Fam118b – Protein FAM118B in Mus musculus

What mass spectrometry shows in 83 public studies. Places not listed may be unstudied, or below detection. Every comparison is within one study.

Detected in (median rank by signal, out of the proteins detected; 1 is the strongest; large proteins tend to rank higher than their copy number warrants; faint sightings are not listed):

• round spermatids	no. 500 of 6100 (2 studies, 380 to 620)
• testis	no. 1300 of 5500 (8 studies, middle half 1100 to 2000)
• Th2 cells	no. 2700 of 7100 (1 study)
• spermatogonia	no. 2900 of 7300 (1 study)
• B16-F10 cells	no. 3000 of 7400 (1 study)
• pluripotent stem cells	no. 3000 of 7000 (1 study)
• embryonic stem cells	no. 3200 of 7200 (5 studies, 2500 to 4800)
• spermatocytes	no. 3300 of 7000 (1 study)
• full-grown oocytes	no. 2600 of 4200 (1 study)
• microglia	no. 3500 of 7000 (5 studies, 2900 to 6700)
• B cells	no. 3700 of 7500 (1 study)
• oocytes	no. 3000 of 4800 (2 studies, 2000 to 4100)
• embryo head	no. 3800 of 7400 (1 study)
• BV-2 cells	no. 3500 of 6200 (3 studies, 3200 to 4000)
• colon epithelial cells	no. 3800 of 7300 (2 studies, 3500 to 4200)
• muscle stem cells	no. 3700 of 6900 (1 study)
• activated B cells	no. 4000 of 7800 (2 studies, 3500 to 4500)
• spinal cord stem cell cultures	no. 4000 of 7700 (1 study)
• ML-1 cells	no. 3800 of 7000 (1 study)
• blastocyst	no. 3300 of 5200 (2 studies, 2800 to 3900)
• spinal cord macrophages	no. 4200 of 8400 (1 study)
• embryonic cerebral cortex	no. 3400 of 5300 (1 study)
• skin fibroblasts	no. 3400 of 5400 (1 study)
• MII oocytes	no. 3400 of 5200 (2 studies, 3200 to 3600)
• B16 cells	no. 3500 of 5600 (1 study)
• CD4+ T cells	no. 4000 of 6600 (2 studies, 3400 to 4500)
• late 2-cell embryo	no. 3600 of 5200 (2 studies, 3500 to 3600)
• cytotoxic T cells	no. 4000 of 6800 (2 studies, 3600 to 4400)
• peritoneal macrophages	no. 4100 of 6800 (1 study)
• lymph node T cells	no. 4100 of 7000 (1 study)
• immortalized bone marrow-derived macrophages	no. 3800 of 5700 (2 studies, 3200 to 4300)
• T cells	no. 4500 of 7400 (1 study)
• CD8+ T cells	no. 4500 of 7400 (6 studies, 970 to 5100)
• primary neurons	no. 5000 of 9200 (1 study)
• cortical neurons	no. 4500 of 6900 (1 study)
• embryonic fibroblasts	no. 4400 of 6700 (6 studies, 3800 to 6100)
• mini-oocytes	no. 4200 of 6000 (1 study)
• NIH-3T3 cells	no. 4500 of 6800 (2 studies, 4400 to 4700)
• somites	no. 4800 of 7500 (1 study)
• anterior presomitic mesoderm	no. 4900 of 7500 (1 study)
• pancreas	no. 5200 of 7900 (1 study)
• blood progenitor cells	no. 5300 of 8300 (1 study)
• posterior presomitic mesoderm	no. 5100 of 7400 (1 study)
• bone marrow-derived macrophages	no. 5300 of 8000 (2 studies, 4900 to 5700)
• striatum	no. 6000 of 8800 (1 study)

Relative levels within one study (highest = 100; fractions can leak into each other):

• microglia 100, BV-2 cells 90, cultured microglia 12

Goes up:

• primary B cells from mouse lymph nodes | activated vs naive | 4.2× (n=3)
• B cells purified from lymph nodes of adult C57BL/6 mice | anti-CD40 + IL-4 (40 h) vs naive | 1.6× (n=3)
• B cells purified from lymph nodes of adult C57BL/6 mice | anti-IgM + anti-CD40 (40 h) vs naive | 1.8× (n=3)
• B cells purified from lymph nodes of adult C57BL/6 mice | anti-IgM + anti-CD40 + IL-4 (40 h) vs naive | 1.6× (n=3)
• CD8+ T cells from wild-type mice | CD3/CD28 stimulation for 48 h vs not stimulated, Foxk1 knockout | 1.7× (n=4)
• EpCAM+ colonic epithelial cells sorted from distal colon of C57BL/6 mice | wild-type C. rodentium-attached cells (6 dpi) vs uninfected | 1.6× (n=3)
• EpCAM+ colonic epithelial cells sorted from distal colon of C57BL/6 mice | CRM12 C. rodentium-attached cells (6 dpi) vs uninfected | 1.5× (n=3)
• mouse embryonic fibroblasts and early iPSC colonies during reprogramming with Yamanaka factors | day 3 vs day 0 of reprogramming, CYLD-deficient | quantified only in KO day 3 (n=3)
• intestinal epithelial cells isolated from the colon of mice | wild-type Citrobacter rodentium infection vs uninfected | 1.4× (n=2)
• allograft tumors of mouse melanoma cells grown in C57BL/6 mice | Ndufs4 knockout vs non-targeting control | 1.8× (n=4)
• spleen of C57BL/6J mice | 8 weeks vs 4 weeks of age | 1.8× (n=10)

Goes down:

• brain of C57BL/6J mice | 4 weeks vs 1 week of age | 2.2× (n=9)
• mouse CD8 T cells activated and expanded in culture for 8 days | SGC-0946 vs DMSO | 1.5× (n=4)
• EpCAM+ colonic epithelial cells sorted from distal colon of C57BL/6 mice | C. rodentium-attached vs non-attached cells, wild-type infection at 6 dpi | 1.7× (n=3)
• EpCAM+ colonic epithelial cells sorted from distal colon of C57BL/6 mice | C. rodentium-attached vs non-attached cells, CRM12 infection at 6 dpi | 1.6× (n=3)
• Lin-negative leukemia stem cells sorted from spleens of leukemic mice | Slc6a6 (TauT) knockout vs wild type | 1.5× (n=5)
• oocyte-like cells (mini-oocytes) induced in culture from mouse embryonic stem cells vs fully grown oocytes collected from ovaries of mice | 4F mini-oocytes (day 21) vs in vivo fully grown oocytes | 2× (n=3)
• oocyte-like cells (mini-oocytes) induced in culture from mouse embryonic stem cells vs fully grown oocytes collected from ovaries of mice | 8F mini-oocytes (day 21) vs in vivo fully grown oocytes | 2× (n=3)
• testis of 11-month-old male mice | human aromatase overexpression (AROM+) vs wild type | 1.9× (n=3)
• testis of six-week-old male C57 mice | NHWD870 (4 mg/kg, 3 weeks) vs untreated | 1.5× (n=3)

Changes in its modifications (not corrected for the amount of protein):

• Y307 phosphotyrosine (Q8C569): mouse NMuMG mammary epithelial cells stably expressing the indicated construct | Fgfr2 lacking exon 18 vs full-length Fgfr2 | 2.3× higher (n=3)